Title: VWA1 (von Willebrand factor A domain-containing protein 1), Bos taurus

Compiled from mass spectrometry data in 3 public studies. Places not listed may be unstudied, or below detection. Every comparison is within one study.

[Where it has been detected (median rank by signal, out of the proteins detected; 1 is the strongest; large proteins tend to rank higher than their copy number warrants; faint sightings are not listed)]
- milk	rank 270 of 400 (1 study)
- kefir (microbial community with Bos taurus)	rank 270 of 390 (1 study)
- cottage cheese (microbial community with Bos taurus)	rank 450 of 700 (1 study)
- anterior pituitary	rank 1300 of 3800 (1 study)
- Brie cheese (microbial community with Bos taurus)	rank 930 of 1400 (1 study)

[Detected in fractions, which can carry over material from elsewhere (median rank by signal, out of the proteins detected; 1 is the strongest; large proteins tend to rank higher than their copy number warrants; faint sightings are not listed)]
- oviduct, decellularized extracellular matrix	rank 120 of 2500 (1 study)
- ovarian medulla, decellularized extracellular matrix	rank 160 of 2200 (1 study)
- ovarian cortex, decellularized extracellular matrix	rank 150 of 1900 (1 study)
- endometrium, decellularized extracellular matrix	rank 150 of 1900 (1 study)

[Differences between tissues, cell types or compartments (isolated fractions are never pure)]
- Bos taurus decellularized extracellular matrix | endometrium vs oviduct | 1.6x lower (n=10)